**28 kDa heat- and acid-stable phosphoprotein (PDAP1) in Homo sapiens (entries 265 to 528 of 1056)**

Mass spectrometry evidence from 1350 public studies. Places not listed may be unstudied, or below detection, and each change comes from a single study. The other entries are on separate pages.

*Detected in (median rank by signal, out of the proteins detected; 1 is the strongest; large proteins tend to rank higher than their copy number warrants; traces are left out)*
* IGROV1 cells  #940 of 5200 (1 study)
* ChiPS4 cells  #820 of 3900 (1 study)
* induced pluripotent stem cells  #1100 of 7000 (20 studies, middle half 840 to 1800)
* germinal vesicle oocytes  #1000 of 6000 (1 study)
* HPNE cells  #930 of 4900 (1 study)
* ERα-CALUX cells  #910 of 4700 (1 study)
* blastocyst  #1000 of 5800 (1 study)
* articular chondrocytes  #840 of 4000 (2 studies, 330 to 1400)
* MDA-MB-231 cells  #900 of 4500 (37 studies, middle half 690 to 1200)
* HEL92.1.7 cells  #1000 of 5800 (1 study)
* NCI-H23 cells  #990 of 5400 (2 studies, 620 to 1400)
* RCC4 cells  #1100 of 6300 (1 study)
* HPAF-II cells  #830 of 3800 (2 studies, 740 to 920)
* lymph node perfusate  #520 of 1500 (1 study)
* MEG-01 cells  #1200 of 7300 (2 studies, 1000 to 1300)
* Panc 10.05 cells  #1000 of 5500 (1 study)
* RS4;11 cells  #1000 of 5800 (1 study)
* SW1463 cells  #1300 of 8600 (1 study)
* SK-N-SH cells (Homo sapiens with Japanese encephalitis virus)  #770 of 3200 (1 study)
* H1688 cells  #640 of 2200 (1 study)
* HEK293T cells  #980 of 5100 (48 studies, middle half 740 to 1300)
* WM-266-4 cells  #680 of 2500 (1 study)
* dermal lymphatic endothelial cells  #940 of 4600 (1 study)
* HFFF-TERT fibroblasts  #1200 of 6900 (2 studies, 1100 to 1200)
* OCI-AML2 cells  #1000 of 5200 (2 studies)
* liver sinusoidal endothelial cells  #1200 of 6800 (1 study)
* Calu-3 cells (Homo sapiens with Severe acute respiratory syndrome coronavirus 2)  #1200 of 7400 (3 studies, 820 to 1700)
* soleus muscle  #960 of 4700 (2 studies, 740 to 1200)
* KGN cells  #900 of 4100 (3 studies, 620 to 1100)
* Mono-Mac-6 cells  #1100 of 6000 (1 study)
* medial ganglionic eminence  #390 of 760 (1 study)
* aortic endothelial cells  #1100 of 6100 (2 studies, 670 to 1500)
* Jurkat cells  #1100 of 5600 (19 studies, middle half 640 to 1200)
* kidney tubular epithelial cells  #1400 of 9200 (1 study)
* BJ-5ta cells  #1100 of 6400 (1 study)
* OKF6/TERT1 cells  #920 of 4100 (1 study)
* NALM-6 cells  #1300 of 8100 (1 study)
* Caco-2 cells (Homo sapiens with Severe acute respiratory syndrome coronavirus 2)  #1000 of 5100 (4 studies, 700 to 1100)
* giant cell tumor of bone cells  #1200 of 7000 (1 study)
* THP-1 cells  #980 of 4600 (18 studies, middle half 770 to 1500)
* buccal epithelial cells  #300 of 440 (1 study)
* transplanted colon organoids  #980 of 4700 (1 study)
* coronary artery endothelial cells  #990 of 4700 (3 studies, 440 to 1000)
* Huh-7 Lunet cells  #750 of 2700 (1 study)
* pericytes  #1200 of 6500 (1 study)
* fibroblasts  #1200 of 6800 (5 studies, 810 to 2200)
* SET-2 cells  #1100 of 5900 (1 study)
* DKFZ-BT40 cells  #1100 of 5600 (1 study)
* OMM2.5 cells  #840 of 3400 (1 study)
* head and neck squamous cell carcinoma tumor  #1400 of 9200 (1 study)
* UT-7 cells  #1100 of 5900 (1 study)
* medulloblastoma tumor  #1300 of 8300 (1 study)
* SK-N-SH cells  #840 of 3300 (1 study)
* NB4 cells  #1000 of 4900 (2 studies, 840 to 1200)
* enteroids  #1200 of 6300 (1 study)
* A549 cells (Homo sapiens with Influenza A virus)  #1200 of 7100 (4 studies, 1000 to 1900)
* B cells  #790 of 2900 (3 studies, 690 to 840)
* OCI cells  #780 of 2900 (1 study)
* iPSC-derived cardiomyocytes  #1100 of 6000 (7 studies, 710 to 3400)
* SCC61 cells  #840 of 3300 (1 study)
* A549-ACE2 cells (Homo sapiens with Severe acute respiratory syndrome coronavirus 2)  #1100 of 5700 (3 studies, 430 to 1200)
* WPMY-1 cells  #820 of 3100 (1 study)
* esophagus  #860 of 3400 (5 studies, 690 to 1400)
* entorhinal cortex  #1000 of 4800 (1 study)
* brain endothelial cells  #1400 of 8500 (1 study)
* MCF10A cells  #1000 of 4500 (10 studies, middle half 800 to 1300)
* pluripotent stem cell-derived neurons  #950 of 4100 (1 study)
* IMR-32 cells  #840 of 3200 (1 study)
* CD3+ T cells  #830 of 3100 (1 study)
* chronic lymphocytic leukemia cells  #950 of 4000 (2 studies, 910 to 990)
* choroid plexus organoids  #1200 of 6300 (1 study)
* SUP-T1 cells  #780 of 2700 (2 studies, 600 to 950)
* ARPE-19 cells  #1200 of 6600 (2 studies)
* medulloblastoma  #1300 of 7700 (2 studies)
* 786-O cells  #650 of 1900 (2 studies, 530 to 770)
* SaOS-2 cells  #1100 of 5400 (2 studies, 890 to 1300)
* HFFF-TERT fibroblasts (Homo sapiens with Vaccinia virus)  #1300 of 6900 (2 studies, 1100 to 1400)
* pancreatic cancer cell lines  #890 of 3500 (1 study)
* CaOV3 cells  #1100 of 5000 (1 study)
* SF188 cells  #790 of 2800 (1 study)
* LM3 cells  #1100 of 5300 (1 study)
* MM6 cells  #1200 of 5900 (1 study)
* A549-ACE2 cells (Homo sapiens with Severe acute respiratory syndrome-related coronavirus)  #1100 of 5700 (1 study)
* RPE1 cells  #940 of 3800 (4 studies, 750 to 1000)
* JeKo-1 cells  #1100 of 5500 (1 study)
* DU145 cells  #1200 of 6200 (2 studies, 1000 to 1400)
* bone marrow mesenchymal stem cells  #1300 of 7100 (1 study)
* A549-ACE2 cells  #1100 of 5700 (3 studies, 480 to 1200)
* perirhinal cortex  #1100 of 4900 (1 study)
* HMC3 cells  #1400 of 8100 (2 studies, 980 to 1800)
* lateral ganglionic eminence  #430 of 770 (1 study)
* BT40 cells  #1000 of 4600 (1 study)
* bronchial epithelial cells (Homo sapiens with Severe acute respiratory syndrome coronavirus 2)  #1100 of 5400 (1 study)
* MRC-5 cells (Homo sapiens with Simian adenovirus Y25 with Severe acute respiratory syndrome coronavirus 2)  #1200 of 5900 (1 study)
* medulla oblongata  #830 of 2900 (1 study)
* embryonic stem cells  #1300 of 7100 (6 studies, 500 to 2200)
* testis  #960 of 3900 (2 studies, 840 to 1100)
* MDA-MB-468 cells  #1200 of 5600 (5 studies, 860 to 1400)
* SKOV3-IP1 cells  #1200 of 6300 (1 study)
* A-498 cells  #1100 of 5300 (2 studies, 1000 to 1300)
* urinary bladder  #860 of 3100 (2 studies, 600 to 1100)
* iPSC-derived astrocytes  #1300 of 6800 (4 studies, 610 to 2600)
* regulatory T cells  #860 of 3100 (1 study)
* brain microvascular endothelial cells  #1100 of 4900 (5 studies, 540 to 1300)
* CD8+ CAR-T cells  #1200 of 6400 (1 study)
* BT-549 cells  #1200 of 5900 (4 studies, 820 to 1300)
* prefrontal cortex  #1100 of 5100 (2 studies, 830 to 1400)
* CD8+ T cell clones  #840 of 2800 (1 study)
* dorsal subventricular zone  #440 of 770 (1 study)
* 293T cells (Homo sapiens with Severe acute respiratory syndrome coronavirus 2)  #1400 of 7600 (1 study)
* JJN-3 cells  #1400 of 8400 (1 study)
* GAMG cells  #1300 of 7000 (2 studies, 940 to 1700)
* HL-60 cells  #1100 of 4600 (6 studies, 540 to 1800)
* astrocytes  #990 of 4000 (3 studies, 830 to 1700)
* retinal pigment epithelium  #1300 of 7100 (1 study)
* frontal lobe  #860 of 3000 (1 study)
* conventional CD4+ T cells  #860 of 3000 (1 study)
* bone marrow plasma cells  #1100 of 4900 (2 studies)
* SW48 cells  #920 of 3400 (1 study)
* iPSC-derived cortical neurons  #1200 of 5500 (2 studies, 580 to 1800)
* cerebral organoids  #1200 of 5700 (8 studies, middle half 540 to 1300)
* cytotrophoblast progenitor cells  #860 of 2900 (1 study)
* Huh7 cells (Homo sapiens with Severe acute respiratory syndrome coronavirus 2)  #1200 of 5900 (2 studies, 780 to 1700)
* MDA-MB-231-LM2 cells  #1200 of 5600 (1 study)
* TT cells  #1400 of 8100 (1 study)
* SNU-423 cells  #1300 of 6600 (1 study)
* JSQ-3 cells  #910 of 3300 (1 study)
* kidney endothelial cells  #1500 of 8500 (1 study)
* Caki-1 cells  #750 of 2200 (3 studies, 580 to 1400)
* Burkitt lymphoma tumor  #1100 of 4900 (1 study)
* iPSC-derived myoblasts  #1200 of 5700 (1 study)
* myoblasts  #830 of 2700 (2 studies, 590 to 1100)
* bronchial epithelial cells  #980 of 3700 (3 studies, 700 to 1900)
* mammary xenograft tumor (Homo sapiens with Mus musculus)  #1400 of 8100 (1 study)
* meibomian gland carcinoma cells  #990 of 3800 (1 study)
* monocytes  #880 of 3000 (3 studies, 750 to 1000)
* CD4+ T cells  #1200 of 5200 (4 studies, 640 to 2100)
* ME-1 cells  #1200 of 5800 (1 study)
* midbrain organoids  #1100 of 4400 (2 studies, 900 to 1200)
* DLD-1 cells  #1000 of 3800 (9 studies, middle half 720 to 1000)
* pancreatic tumor  #1400 of 7600 (3 studies, 770 to 2000)
* N/TERT keratinocytes  #1100 of 4700 (1 study)
* striatum  #470 of 840 (1 study)
* LPS141 cells  #1300 of 6600 (1 study)
* 3D bone model  #940 of 3300 (1 study)
* naive B cells  #940 of 3300 (2 studies, 770 to 1100)
* NCI-H2030 cells  #1200 of 5600 (2 studies, 890 to 1600)
* bronchial epithelial cells (Homo sapiens with Severe acute respiratory syndrome-related coronavirus)  #1200 of 5400 (1 study)
* glioma stem cells  #1400 of 7000 (3 studies, 300 to 1600)
* HepG2 cells  #1300 of 6000 (20 studies, middle half 870 to 1800)
* H226 cells  #920 of 3100 (1 study)
* Caco-2 cells  #1200 of 4900 (6 studies, 860 to 1600)
* OPM-2 cells  #1500 of 8100 (1 study)
* skin  #1100 of 4200 (6 studies, 720 to 1900)
* SK-OV-3 cells  #970 of 3400 (6 studies, 92 to 3300)
* neural stem cell spheroids  #860 of 2600 (1 study)
* high-grade glioma  #980 of 3500 (2 studies, 620 to 1400)
* A549 cells (Homo sapiens with Influenza B virus)  #1200 of 5300 (1 study)
* olfactory mucosa  #970 of 3300 (1 study)
* honeycomb cyst airway  #1000 of 3500 (1 study)
* cardiac fibroblasts  #960 of 3200 (2 studies, 510 to 1400)
* HaCaT cells  #1100 of 3900 (7 studies, 360 to 1600)
* lung endothelial cells  #1600 of 8500 (1 study)
* osteosarcoma cells  #1400 of 7100 (1 study)
* LP-1 cells  #1500 of 8100 (1 study)
* neuroblastoma cells  #680 of 1600 (3 studies, 250 to 1400)
* anterior lens capsule  #1300 of 5500 (1 study)
* OCI-AML5 cells  #1300 of 5900 (1 study)
* HCA2 fibroblasts  #760 of 2000 (1 study)
* gingival fibroblasts (Homo sapiens with Human alphaherpesvirus 1)  #1200 of 5200 (1 study)
* pancreatic cancer cells  #1400 of 6300 (3 studies, 450 to 1900)
* rectal cancer  #1100 of 4000 (1 study)
* SW1990 cells  #1400 of 7000 (1 study)
* RERF-LC-KJ cells  #990 of 3300 (1 study)
* SK-MEL-28 cells  #1400 of 7000 (2 studies, 1300 to 1600)
* induced neurons  #1300 of 5900 (5 studies, 750 to 1500)
* pancreatic β-like cell spheroids  #850 of 2400 (1 study)
* stem cell-derived cerebral organoids  #1300 of 5600 (1 study)
* temporal artery  #1100 of 4200 (1 study)
* valve interstitial cells  #1500 of 7600 (1 study)
* SK-MEL-239 cells  #1200 of 4700 (1 study)
* trophectoderm stem cells  #960 of 3000 (1 study)
* liver endothelial cells  #1600 of 8400 (1 study)
* intestinal organoid monolayers (Homo sapiens with microbial community)  #1400 of 6300 (1 study)
* ovarian carcinoma  #1200 of 4400 (1 study)
* PL45 cells  #880 of 2500 (1 study)
* colorectal cancer organoids  #1400 of 6200 (3 studies, 1200 to 2400)
* AML cells  #1400 of 5800 (4 studies, 190 to 2100)
* THP-1 macrophages  #1200 of 4800 (9 studies, middle half 1000 to 1400)
* Hep3B2.1-7 cells  #1400 of 6600 (1 study)
* jejunal enteroids  #1500 of 6700 (1 study)
* breast cell lines  #870 of 2300 (1 study)
* blood outgrowth endothelial cells  #1600 of 8300 (1 study)
* A431/CCKBR cells  #1100 of 3500 (1 study)
* CA1 region of hippocampus  #1300 of 5300 (1 study)
* esophageal epithelium  #900 of 2500 (1 study)
* embryoid bodies  #1500 of 7200 (1 study)
* colon submucosa/wall  #990 of 3000 (1 study)
* cerebral cortex  #1300 of 5500 (5 studies, 490 to 2000)
* cerebellar white matter  #540 of 890 (1 study)
* limbal epithelial stem cells  #1200 of 4100 (1 study)
* iPSC-derived podocytes  #1100 of 3400 (1 study)
* thymus  #1000 of 3100 (1 study)
* EOL-1 cells  #1400 of 5900 (1 study)
* SK-N-BE(2) cells (Homo sapiens with Human alphaherpesvirus 3)  #1400 of 5600 (1 study)
* SKM-1 cells  #1400 of 6000 (1 study)
* skeletal muscle myotubes  #1100 of 3600 (1 study)
* astrocytes (Homo sapiens with Severe acute respiratory syndrome coronavirus 2)  #1400 of 5600 (1 study)
* KG-1 cells  #1400 of 6000 (1 study)
* RPTEC/TERT1 cells  #1100 of 3300 (2 studies)
* right atrium  #1300 of 5200 (2 studies, 1100 to 1500)
* HPDE cells  #930 of 2500 (1 study)
* SUIT-2 cells  #880 of 2300 (2 studies)
* hippocampus  #1200 of 4100 (4 studies, 1100 to 1900)
* tonsil  #1100 of 3600 (2 studies, 900 to 1300)
* low-grade serous ovarian carcinoma cell lines  #1400 of 5500 (1 study)
* skin fibroblasts  #1200 of 4100 (9 studies, middle half 780 to 1400)
* fibroblastic foci  #960 of 2700 (1 study)
* dental pulp stem cells  #1200 of 4400 (1 study)
* keratinocytes  #1200 of 4100 (6 studies, 800 to 1600)
* skeletal muscle  #870 of 2200 (15 studies, middle half 740 to 990)
* C1R cells  #880 of 2200 (1 study)
* osteoblasts  #1600 of 7100 (1 study)
* myoblasts (Homo sapiens with Zika virus)  #1100 of 3300 (1 study)
* naive T cells  #1400 of 5400 (1 study)
* 2-cell embryo  #1500 of 6100 (1 study)
* umbilical cord blood  #880 of 2200 (1 study)
* monocyte-derived macrophages  #1400 of 5700 (7 studies, 830 to 2300)
* oocytes  #820 of 1900 (1 study)
* MOLT-16 cells  #1100 of 3400 (1 study)
* UM-UC-3 cells  #1200 of 4100 (2 studies)
* coronary artery smooth muscle cells  #1100 of 3600 (2 studies, 1100 to 1200)
* adrenal gland  #1500 of 6300 (3 studies, 600 to 2200)
* 451Lu cells  #1200 of 4000 (1 study)
* CD8+ T cells  #920 of 2400 (4 studies, 710 to 970)
* brainstem organoids  #1000 of 3000 (1 study)
* tumor interstitial fluid  #900 of 2200 (1 study)
* KARPAS-45 cells  #1100 of 3400 (1 study)
* RD cells (Homo sapiens with Enterovirus A71)  #970 of 2600 (1 study)
* ACHN cells  #1100 of 3400 (1 study)
* LNCaP cells  #1300 of 5000 (8 studies, middle half 1200 to 2200)
* cancer cell lines  #1600 of 6900 (2 studies, 1500 to 1700)
* C-28/I2 cells  #1200 of 3800 (1 study)
* NCI-H838 cells  #1100 of 3100 (1 study)
* hepatic stellate cells  #1500 of 6400 (1 study)
* pleura  #1400 of 5500 (1 study)
* cardiac endothelial cells  #1800 of 8400 (1 study)
* gingiva  #730 of 1400 (1 study)
* tumor pericytes  #1400 of 5600 (1 study)
* 293T cells  #1400 of 5400 (2 studies)
* trophoblast stem cells  #1400 of 5200 (2 studies, 990 to 1800)
* OCI-Ly1 cells  #1700 of 7900 (1 study)
* NUGC cells  #920 of 2200 (1 study)
* liver spheroids  #1500 of 5900 (1 study)
* colon  #1300 of 4400 (6 studies, 100 to 2500)
* lung  #1300 of 4700 (7 studies, 760 to 2000)
* iPSC-derived retinal pigment epithelium  #1700 of 7600 (1 study)
* epidermis  #920 of 2200 (2 studies, 840 to 1000)
* lentoid bodies  #1800 of 8700 (1 study)
* subplate  #560 of 830 (1 study)
* LUHMES cells  #1300 of 4700 (2 studies, 780 to 1900)
* NCI-H929 cells  #1800 of 8500 (1 study)
* NP/inner annulus fibrosus  #620 of 990 (1 study)
* MKL-1 cells (Homo sapiens with Merkel cell polyomavirus)  #1200 of 3900 (1 study)